# Glycine max Eukaryotic translation initiation factor 3 subunit F (LOC100790913)

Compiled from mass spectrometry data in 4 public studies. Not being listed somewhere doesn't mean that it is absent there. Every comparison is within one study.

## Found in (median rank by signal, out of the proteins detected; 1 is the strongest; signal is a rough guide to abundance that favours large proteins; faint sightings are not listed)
  root [rank 1900 of 5500 (1 study)]
  radicle [rank 1600 of 3100 (1 study)]
  leaf [rank 3400 of 7200 (1 study)]
  alternative protein food [rank 2600 of 4300 (1 study)]